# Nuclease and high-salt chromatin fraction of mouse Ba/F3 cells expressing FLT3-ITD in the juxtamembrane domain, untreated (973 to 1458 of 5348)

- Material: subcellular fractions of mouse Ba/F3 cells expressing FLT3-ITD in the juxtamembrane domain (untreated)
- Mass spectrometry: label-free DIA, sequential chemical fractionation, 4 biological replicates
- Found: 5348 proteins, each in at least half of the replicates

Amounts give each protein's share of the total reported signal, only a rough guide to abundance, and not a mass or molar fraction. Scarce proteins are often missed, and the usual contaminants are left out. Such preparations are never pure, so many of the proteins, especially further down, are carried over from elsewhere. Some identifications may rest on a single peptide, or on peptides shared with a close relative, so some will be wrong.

| Gene | Share (ppm) | Annotated in |
| --- | --- | --- |
| Mecp2 | 100 | nucleus |
| Etfa | 100 | mitochondrion |
| Sdhb | 100 | mitochondrion |
| Ints7 | 100 | nucleus and chromosome |
| Sdha | 100 | mitochondrion |
| Coro1a | 100 | cytoplasm and cytoskeleton |
| Chaf1a | 100 | nucleus |
| Bckdk | 100 | mitochondrion |
| Hemgn | 100 | nucleus |
| Runx1 | 100 | nucleus |
| Hnrnph3 | 100 |  |
| Acox1 | 100 | peroxisome |
| Pgrmc1 | 100 | microsome membrane and endoplasmic reticulum |
| Pfn1 | 100 | cytoplasm and cytoskeleton |
| Nsmce2 | 100 | nucleus and chromosome |
| Kif20a | 100 | Golgi and cytoplasm |
| Arpc1b | 100 | cytoplasm and cytoskeleton |
| Orc4 | 100 | nucleus |
| Ehmt2 | 100 | nucleus and chromosome |
| Rexo4 | 100 | nucleus and nucleolus |
| Vars | 100 |  |
| Prdx1 | 100 | cytoplasm |
| Hexb | 100 | lysosome and cytoplasmic vesicle |
| LRWD1 | 100 | nucleus and chromosome |
| Tmx1 | 100 | endoplasmic reticulum and mitochondrion |
| Wtap | 100 | nucleus and nucleoplasm |
| Ahctf1 | 100 | chromosome and centromere |
| Ndufb4 | 100 | mitochondrion |
| Pfkp | 100 | cytoplasm |
| Smc5 | 100 | nucleus and chromosome |
| Arid2 | 100 | nucleus |
| Zc3hav1 | 100 | cytoplasm and nucleus |
| Jund | 100 | nucleus |
| Hmgn5 | 100 | nucleus |
| Rsf1 | 100 |  |
| Lsg1 | 100 | cytoplasm and endoplasmic reticulum |
| Rpp30 | 100 | nucleus and nucleolus |
| Noc4l | 100 | nucleus and nucleolus |
| Dido1 | 99 | cytoplasm and nucleus |
| Ccdc137 | 99 | chromosome |
| Actbl2 | 99 | cytoplasm and cytoskeleton |
| Wdr61 | 99 |  |
| Galnt1 | 99 | Golgi and secreted |
| Tars2 | 99 | mitochondrion |
| Nipsnap2 | 98 | mitochondrion and cytoplasm |
| Erlin2 | 98 | endoplasmic reticulum |
| Polr2d | 98 | nucleus |
| Krtcap2 | 98 | endoplasmic reticulum |
| Seh1l | 98 | chromosome and centromere |
| Polr2h | 98 | nucleus and nucleolus |
| Ndufb8 | 98 | mitochondrion |
| Champ1 | 97 | nucleus and chromosome |
| Usp7 | 97 | nucleus and cytoplasm |
| Srbd1 | 97 |  |
| Pml | 97 | nucleus and nucleoplasm |
| Coro1c | 97 | cell membrane and cell projection |
| Uqcr10 | 97 | mitochondrion |
| Suds3 | 97 | nucleus |
| Larp7 | 97 | nucleus and nucleoplasm |
| Dlat | 96 | mitochondrion |
| Spin1 | 96 | nucleus and cytoplasm |
| Chaf1b | 96 | nucleus and cytoplasm |
| Yy1 | 96 | nucleus and cytoplasm |
| Ndufb6 | 96 | mitochondrion |
| Orc3 | 96 | nucleus and chromosome |
| Rsrc1 | 96 | nucleus and cytoplasm |
| Emc8 | 96 | endoplasmic reticulum |
| Nop14 | 96 | nucleus and nucleolus |
| Xpo1 | 96 | cytoplasm and nucleus |
| Pdia5 | 96 | endoplasmic reticulum |
| Cggbp1 | 96 | nucleus |
| Rad50 | 96 | nucleus and chromosome |
| Clta | 96 | cytoplasmic vesicle membrane and membrane |
| Thyn1 | 96 | nucleus |
| Ndufa5 | 95 | mitochondrion |
| Arpc2 | 95 | cytoplasm and cytoskeleton |
| Cdca7 | 95 | nucleus and cytoplasm |
| Dmap1 | 95 | nucleus and cytoplasm |
| Wapl | 95 | nucleus and chromosome |
| Arpc5l | 95 | cytoplasm and cytoskeleton |
| Tmed5 | 95 | endoplasmic reticulum and Golgi |
| Morc3 | 94 | nucleus and nucleoplasm |
| Ints8 | 94 | nucleus and chromosome |
| Fam98b | 94 | nucleus and cytoplasm |
| Tbl3 | 94 | nucleus and nucleolus |
| Fndc3a | 94 | Golgi |
| Aldh3a2 | 94 | membrane and microsome membrane |
| Aaas | 94 | nucleus and nuclear pore complex |
| Polr2l | 93 | nucleus and nucleolus |
| Exosc10 | 93 | cytoplasm and nucleus |
| Taf4 | 93 |  |
| Atl3 | 93 | endoplasmic reticulum |
| Trmt112 | 93 | nucleus and nucleoplasm |
| Phf14 | 93 | nucleus and chromosome |
| Leo1 | 93 | nucleus |
| Gpaa1 | 93 | endoplasmic reticulum |
| Tmem43 | 93 | endoplasmic reticulum and nucleus |
| Brd7 | 93 | nucleus and chromosome |
| Dpy30 | 92 | nucleus and Golgi |
| Zc3h18 | 92 | nucleus |
| Eny2 | 92 | nucleus and nucleoplasm |
| Ufm1 | 92 | nucleus and cytoplasm |
| Pigk | 92 | endoplasmic reticulum |
| Sap130 | 92 | nucleus |
| Elovl5 | 92 | endoplasmic reticulum and cell projection |
| Acad9 | 91 | mitochondrion |
| Pno1 | 91 | nucleus and nucleolus |
| Ndufa7 | 91 | mitochondrion |
| Eif3g | 91 | cytoplasm and nucleus |
| Rprd2 | 91 |  |
| Bckdhb | 91 | mitochondrion |
| Uba3 | 91 |  |
| Golgb1 | 91 |  |
| Dynll1 | 91 | cytoplasm and cytoskeleton |
| Ints4 | 90 | nucleus and cytoplasm |
| Cbx2 | 90 | nucleus and chromosome |
| Nsd2 | 90 | nucleus and chromosome |
| Dnajc8 | 90 | nucleus |
| Ncapg | 90 |  |
| Edf1 | 90 | cytoplasm and nucleus |
| Golm1 | 89 | Golgi |
| Thoc5 | 89 | nucleus and cytoplasm |
| Pmpcb | 89 | mitochondrion |
| Prrc2c | 89 | cytoplasm and stress granule |
| Lonp1 | 89 | mitochondrion |
| Rhox5 | 89 | nucleus |
| Kdm2a | 89 | nucleus and nucleoplasm |
| Smc6 | 89 | nucleus and chromosome |
| Emc6 | 89 | endoplasmic reticulum |
| Sccpdh | 89 |  |
| Lig3 | 89 | nucleus |
| Ufl1 | 89 | endoplasmic reticulum and cytoplasm |
| Bckdha | 88 | mitochondrion |
| Sfxn3 | 88 | mitochondrion |
| Phf6 | 88 | nucleus and nucleolus |
| Man2a2 | 88 | Golgi |
| Clk3 | 88 | nucleus and cytoplasm |
| Samm50 | 88 | mitochondrion and cytoplasm |
| Poglut1 | 88 | endoplasmic reticulum |
| Mrps9 | 87 | mitochondrion |
| Lman2 | 87 | Golgi |
| Chchd3 | 87 | mitochondrion and cytoplasm |
| Hk2 | 87 | mitochondrion and cytoplasm |
| Atp1b3 | 87 | apical cell membrane and basolateral cell membrane |
| Jade3 | 87 |  |
| Zc3h14 | 87 | nucleus |
| Rdh11 | 87 | endoplasmic reticulum |
| Nipbl | 87 | nucleus and chromosome |
| Eif3i | 86 | cytoplasm |
| Armc10 | 86 | endoplasmic reticulum and mitochondrion |
| Uqcrb | 86 | mitochondrion |
| Ndufb3 | 86 | mitochondrion |
| Las1l | 86 | nucleus and nucleolus |
| Polr1c | 86 | nucleus and cytoplasm |
| Eif3k | 86 | nucleus and cytoplasm |
| Pclaf | 86 | nucleus and cytoplasm |
| Eif4g1 | 86 | cytoplasm and nucleus |
| Ndufs5 | 86 | mitochondrion |
| Snip1 | 86 | nucleus |
| Upf1 | 86 | cytoplasm and p-body |
| Birc5 | 85 | cytoplasm and nucleus |
| Sec61b | 85 | endoplasmic reticulum |
| Mrps18a | 85 | mitochondrion |
| Mad2l1 | 85 | nucleus and chromosome |
| Caprin1 | 85 | cytoplasm and cytoplasmic ribonucleoprotein granule |
| Nup133 | 85 | nucleus and nuclear pore complex |
| Rab21 | 85 | endoplasmic reticulum and Golgi |
| Ppia | 85 | cytoplasm and secreted |
| Ak4 | 85 | mitochondrion |
| Rasl10b | 84 | cell membrane |
| Arcn1 | 84 | cytoplasm and Golgi |
| Cpt1a | 84 | mitochondrion |
| Exosc2 | 84 | cytoplasm and nucleus |
| Rbm19 | 84 | nucleus and nucleolus |
| Ash2l | 84 | nucleus |
| Ino80e | 84 |  |
| Man2b1 | 84 | lysosome |
| Phrf1 | 84 |  |
| Mrpl38 | 84 | mitochondrion |
| Arhgef12 | 84 | cytoplasm and membrane |
| Tp53bp1 | 84 | nucleus and chromosome |
| Fxr1 | 83 | cytoplasm and cytoplasmic ribonucleoprotein granule |
| Ccdc12 | 83 |  |
| Junb | 83 | nucleus |
| Esf1 | 83 | nucleus and nucleolus |
| G3bp2 | 83 | cytoplasm and stress granule |
| Slc3a2 | 83 | apical cell membrane and cell membrane |
| B4galnt1 | 83 | Golgi |
| Atad2b | 83 |  |
| Dis3 | 83 | cytoplasm and nucleus |
| Ddx49 | 83 | nucleus and nucleolus |
| Atp5pd | 83 | mitochondrion |
| Tmem97 | 83 | rough endoplasmic reticulum membrane and nucleus |
| Ncapd2 | 83 | nucleus and cytoplasm |
| Fkbp2 | 83 | endoplasmic reticulum |
| Cd3eap | 82 |  |
| Ntpcr | 82 |  |
| Brd3 | 82 | nucleus and chromosome |
| Exosc4 | 82 | cytoplasm and nucleus |
| Gcc1 | 82 | cytoplasm and Golgi |
| Hexa | 82 | lysosome |
| Mrpl45 | 82 | mitochondrion |
| Micos13 | 82 | mitochondrion |
| Dars2 | 82 | mitochondrion |
| Ddx41 | 82 | nucleus and cytoplasm |
| Myo1b | 82 |  |
| Nfil3 | 81 | nucleus |
| Itga2b | 81 | membrane |
| Efcab14 | 81 |  |
| Csgalnact2 | 81 | Golgi |
| Rpa2 | 81 | nucleus and pml body |
| Ndufb9 | 81 | mitochondrion |
| Znf280c | 81 | nucleus |
| Nup160 | 81 | nucleus and nuclear pore complex |
| Eif5b | 81 | cytoplasm |
| Eri1 | 81 | cytoplasm and nucleus |
| Ppp1cb | 81 | cytoplasm and nucleus |
| Gnl2 | 80 | nucleus and nucleolus |
| Cbfa2t3 | 80 | nucleus and nucleolus |
| Brd1 | 80 | nucleus and chromosome |
| Oxct1 | 80 | mitochondrion |
| Gtf3c1 | 80 | nucleus |
| Tpm3 | 80 | cytoplasm and cytoskeleton |
| Kri1 | 80 |  |
| Cdk12 | 80 | nucleus |
| Rab18 | 80 | endoplasmic reticulum and Golgi |
| Hmg20a | 80 | nucleus |
| Eif3d | 80 | cytoplasm |
| Ercc2 | 80 | nucleus and cytoplasm |
| Adnp | 80 | nucleus and chromosome |
| 3110082I17Rik | 80 |  |
| Cwc27 | 80 | nucleus |
| Cct4 | 79 | cytoplasm and melanosome |
| Emilin2 | 79 | secreted and extracellular space |
| Pura | 79 | nucleus |
| Etf1 | 79 | cytoplasm |
| Fundc2 | 79 | mitochondrion and nucleus |
| Nkap | 79 | nucleus |
| Brd8 | 79 | nucleus |
| Lias | 79 | mitochondrion |
| Eif2s2 | 79 | cytoplasm and cytosol |
| Mrps23 | 79 | mitochondrion |
| Tex10 | 79 | nucleus and nucleolus |
| Utp18 | 79 | nucleus and nucleolus |
| Dhx33 | 78 | nucleus and nucleolus |
| Tox4 | 78 | nucleus and chromosome |
| Mrps34 | 78 | mitochondrion |
| Hdgf | 78 | nucleus and cytoplasm |
| Tomm40 | 78 | mitochondrion |
| Ddrgk1 | 78 | endoplasmic reticulum |
| Pdhb | 78 | mitochondrion |
| Ndufa9 | 78 | mitochondrion |
| Ints10 | 78 | nucleus |
| Dhx16 | 78 |  |
| Btf3 | 77 | cytoplasm and nucleus |
| Ndc1 | 77 | nucleus and nuclear pore complex |
| Ints2 | 77 | nucleus and cytoplasm |
| Rnaseh2c | 77 | nucleus |
| Kpna1 | 77 | cytoplasm and nucleus |
| Ppil3 | 77 |  |
| Mtch2 | 77 | mitochondrion |
| Ezr | 77 | apical cell membrane and cell projection |
| Ccdc134 | 77 | endoplasmic reticulum and secreted |
| Gnai2 | 77 | cytoplasm and cytoskeleton |
| Metap1 | 77 | cytoplasm |
| Exosc9 | 77 | cytoplasm and nucleus |
| Ehd4 | 77 | early endosome membrane and recycling endosome membrane |
| Paxbp1 | 77 | nucleus |
| Dimt1 | 76 | nucleus and nucleoplasm |
| Phf2 | 76 | nucleus and nucleolus |
| Eif4g2 | 76 |  |
| Tma16 | 76 | nucleus |
| 2310022A10Rik | 76 |  |
| Csde1 | 76 | cytoplasm and stress granule |
| Cbx4 | 76 | nucleus |
| Trrap | 76 | nucleus |
| Bcap29 | 76 | endoplasmic reticulum |
| Srfbp1 | 76 | cytoplasm and perinuclear region |
| Suv39h1 | 76 | nucleus and nucleoplasm |
| Plod3 | 76 | rough endoplasmic reticulum and endoplasmic reticulum |
| Mgat1 | 76 | Golgi and cytoplasm |
| Aatf | 76 | nucleus and nucleolus |
| Nfya | 76 | nucleus |
| Imp4 | 75 | nucleus and nucleolus |
| Eif4e | 75 | cytoplasm and p-body |
| Ep400 | 75 | nucleus |
| Nsmce4a | 75 |  |
| Lpcat4 | 75 | endoplasmic reticulum |
| Nfs1 | 75 | mitochondrion |
| Smarca2 | 75 | nucleus |
| Sgpl1 | 75 | endoplasmic reticulum |
| Cdk9 | 75 | nucleus and cytoplasm |
| Gm49416 | 75 |  |
| Dctn2 | 75 | cytoplasm and cytoskeleton |
| Dnajc3 | 75 | endoplasmic reticulum |
| Acsl4 | 75 | mitochondrion and peroxisome |
| Ppwd1 | 75 | nucleus |
| Scfd1 | 75 | cytoplasm and endoplasmic reticulum |
| Ckap5 | 75 | cytoplasm and cytoskeleton |
| Mrpl39 | 75 | mitochondrion |
| Copb1 | 75 | cytoplasm and Golgi |
| Wiz | 75 | nucleus |
| Cdc40 | 75 | nucleus |
| Smpd4 | 75 | endoplasmic reticulum and Golgi |
| Srpra | 75 | endoplasmic reticulum |
| Alas1 | 75 | mitochondrion |
| Afg3l1 | 74 | mitochondrion |
| Yars | 74 |  |
| Me2 | 74 | mitochondrion |
| Polr1a | 74 | nucleus and nucleolus |
| Cisd3 | 74 | mitochondrion |
| Nup37 | 74 | chromosome and centromere |
| Atp1a1 | 74 | cell membrane and basolateral cell membrane |
| Rab10 | 74 | cytoplasmic vesicle membrane and Golgi |
| Ddx51 | 74 | nucleus and nucleolus |
| Rrp36 | 74 | nucleus and nucleolus |
| Rbmx2 | 74 | nucleus |
| Arpc4 | 74 | cytoplasm and cytoskeleton |
| Cbll1 | 74 | nucleus and nucleoplasm |
| Letm1 | 74 | mitochondrion |
| Mrps27 | 74 | cytoplasm and mitochondrion |
| Sep-09 | 74 |  |
| Nup43 | 74 | chromosome and centromere |
| Zc3h4 | 73 | chromosome |
| FAM120A | 73 | cytoplasm and cell membrane |
| Sacm1l | 73 | endoplasmic reticulum and Golgi |
| Tmod3 | 73 | cytoplasm and cytoskeleton |
| Cfp | 73 | secreted |
| Ring1 | 73 | nucleus |
| Rbbp6 | 73 | nucleus and nucleolus |
| Ngdn | 73 | nucleus and nucleolus |
| Mrps28 | 73 | mitochondrion |
| Cope | 73 | cytoplasm and Golgi |
| Psmd14 | 73 |  |
| Ubxn4 | 73 | endoplasmic reticulum and nucleus |
| Metap2 | 73 | cytoplasm |
| Rbbp5 | 72 | nucleus |
| Itpr1 | 72 | endoplasmic reticulum and cytoplasmic vesicle |
| Svil | 72 | cell membrane and cytoplasm |
| Brms1 | 72 | nucleus and cytoplasm |
| Wdr43 | 72 | nucleus and nucleolus |
| Racgap1 | 72 | nucleus and cytoplasm |
| St3gal2 | 72 | Golgi and secreted |
| Recql5 | 72 | nucleus and nucleoplasm |
| Polr2j | 72 | nucleus |
| Scd2 | 72 | endoplasmic reticulum and microsome membrane |
| Csnk1a1 | 72 | cytoplasm and cytoskeleton |
| Rpp40 | 72 | nucleus and nucleolus |
| Dnajc11 | 72 | mitochondrion |
| Pgrmc2 | 72 | membrane and nucleus |
| Mrps2 | 72 | mitochondrion |
| Dhrs7b | 71 | endoplasmic reticulum |
| Mrps6 | 71 | mitochondrion |
| Ywhag | 71 | cytoplasm and cytosol |
| Cybc1 | 71 | endoplasmic reticulum |
| Bnip3 | 71 | mitochondrion |
| Nap1l1 | 71 | nucleus and cytoplasm |
| Bptf | 71 |  |
| Itpr2 | 70 | endoplasmic reticulum and cytoplasmic vesicle |
| Cdca7l | 70 | cytoplasm and nucleus |
| Cdkn2aip | 70 | nucleus and nucleoplasm |
| Morf4l1 | 70 | nucleus |
| Vrk3 | 70 | nucleus and cytoplasm |
| Brpf1 | 70 | nucleus and chromosome |
| Sec62 | 70 | endoplasmic reticulum |
| Gng12 | 70 | cell membrane |
| Mcu | 70 | mitochondrion |
| Nkrf | 70 | nucleus and nucleolus |
| Qki | 70 | cytoplasm and nucleus |
| Dnaja2 | 70 | membrane |
| Nelfa | 70 | nucleus |
| Coa3 | 70 | mitochondrion |
| Dhcr7 | 70 | endoplasmic reticulum |
| Syf2 | 70 | nucleus |
| Clybl | 70 | mitochondrion |
| Cd44 | 69 | cell membrane and cell projection |
| Ywhae | 69 | nucleus and cytoplasm |
| Tap1 | 69 | endoplasmic reticulum |
| Mccc2 | 69 | mitochondrion |
| Lig1 | 69 | nucleus |
| Mccc1 | 69 | mitochondrion |
| Cct5 | 69 | cytoplasm and cytoskeleton |
| Cdca2 | 69 | nucleus |
| Acsl3 | 68 | mitochondrion and peroxisome |
| Mga | 68 | nucleus |
| Nrm | 68 | nucleus |
| Ap2m1 | 68 | cell membrane and membrane |
| Nup85 | 68 | nucleus and nuclear pore complex |
| Mre11 | 68 | nucleus and chromosome |
| Rreb1 | 68 | nucleus |
| Mrps15 | 68 | mitochondrion |
| Sap30bp | 68 | nucleus |
| Mrps7 | 68 | mitochondrion |
| Edc4 | 68 | cytoplasm and p-body |
| Srp72 | 68 |  |
| Atad5 | 68 | nucleus |
| Dars | 68 |  |
| Degs1 | 68 | mitochondrion and endoplasmic reticulum |
| Rab8b | 67 | cell membrane and cytoplasmic vesicle |
| Meaf6 | 67 | nucleus and nucleolus |
| Emd | 67 | nucleus |
| Kif2a | 67 | cytoplasm and cytoskeleton |
| Gtf2h4 | 67 | nucleus |
| Wdhd1 | 67 | nucleus and nucleoplasm |
| Eif3l | 67 | cytoplasm |
| Ndufb1 | 67 | mitochondrion |
| Cux1 | 67 |  |
| Trmt10c | 67 | mitochondrion |
| Bcl2 | 67 | mitochondrion and nucleus |
| Uqcc2 | 67 | mitochondrion |
| Sep-02 | 67 |  |
| Gtf3c3 | 67 |  |
| Mia2 | 67 | endoplasmic reticulum |
| Sptlc1 | 67 | endoplasmic reticulum |
| Zfp292 | 67 | nucleus |
| Urb2 | 66 |  |
| Eno1 | 66 | cytoplasm and cell membrane |
| Slc30a9 | 66 | mitochondrion and nucleus |
| Bag2 | 66 |  |
| Ndufa6 | 66 | mitochondrion |
| Mapre1 | 66 | cytoplasm and cytoskeleton |
| Nup107 | 66 | nucleus and nuclear pore complex |
| Comtd1 | 66 | membrane |
| Tex264 | 66 | endoplasmic reticulum and cytoplasmic vesicle |
| Morc2a | 66 | nucleus and cytoplasm |
| Polb | 66 | nucleus and cytoplasm |
| Anxa2 | 66 | secreted and extracellular space |
| Bak1 | 66 | mitochondrion |
| Cebpb | 65 | nucleus and cytoplasm |
| Ptpmt1 | 65 | mitochondrion |
| Prc1 | 65 | nucleus and cytoplasm |
| Cnot1 | 65 | cytoplasm and p-body |
| Was | 65 | cytoplasm and cytoskeleton |
| Ints9 | 65 | nucleus and cytoplasm |
| Hmox2 | 65 | microsome membrane and endoplasmic reticulum |
| Mrps30 | 65 | mitochondrion |
| Dnajc9 | 65 | nucleus and cytoplasm |
| Babam1 | 64 | cytoplasm and nucleus |
| Maz | 64 | nucleus |
| Mrpl50 | 64 | mitochondrion |
| Rbm6 | 64 |  |
| Ctbp1 | 64 | cytoplasm and nucleus |
| Fbxo28 | 64 | chromosome and centromere |
| Mrpl24 | 64 | mitochondrion |
| Irf2bp2 | 64 | cytoplasm and nucleus |
| Ckap2 | 64 | cytoplasm and cytoskeleton |
| Eef1b | 64 |  |
| Ei24 | 64 | nucleus and cytoplasm |
| Utp3 | 64 | nucleus and nucleolus |
| Mtx2 | 64 | mitochondrion |
| Mrpl41 | 64 | mitochondrion |
| Suclg2 | 64 | mitochondrion |
| Jagn1 | 63 | endoplasmic reticulum |
| Znf609 | 63 | nucleus |
| Wipf1 | 63 | cytoplasmic vesicle and cytoplasm |
| Cryzl1 | 63 | early endosome |
| Dock10 | 63 | nucleus and cytoplasm |
| Nthl1 | 63 | nucleus and mitochondrion |
| Ercc3 | 63 | nucleus |
| Kdm2b | 63 | nucleus and nucleolus |
| Lemd2 | 63 | nucleus and cytoplasm |
| Gtf3c4 | 63 | nucleus |
| Pld4 | 63 | endoplasmic reticulum and Golgi |
| Purb | 62 | nucleus |
| Pole | 62 | nucleus |
| Ints6 | 62 | nucleus and chromosome |
| Capza2 | 62 |  |
| Tomm22 | 62 | mitochondrion |
| Hsdl2 | 62 | peroxisome and mitochondrion |
| Kiaa2013 | 62 | membrane |
| Iap | 62 |  |
| Gpkow | 62 | nucleus |
| Fam3c | 62 | secreted and cytoplasmic vesicle |
| Btaf1 | 62 |  |
| Bsg | 62 | cell membrane and photoreceptor inner segment |
| Dhx8 | 62 | nucleus |
| Tcp1 | 62 | cytoplasm and cytosol |
| Ddx10 | 62 | cytoplasm and nucleus |
| Hacd2 | 62 | endoplasmic reticulum |
| Eif2a | 62 |  |
| Ergic1 | 62 | endoplasmic reticulum and Golgi |
| Tmem11 | 62 | mitochondrion |
| Vrk2 | 62 | cytoplasm and endoplasmic reticulum |
| Bet1 | 61 | endoplasmic reticulum and Golgi |
| Nr2c2 | 61 | nucleus |
| Mrpl16 | 61 | mitochondrion |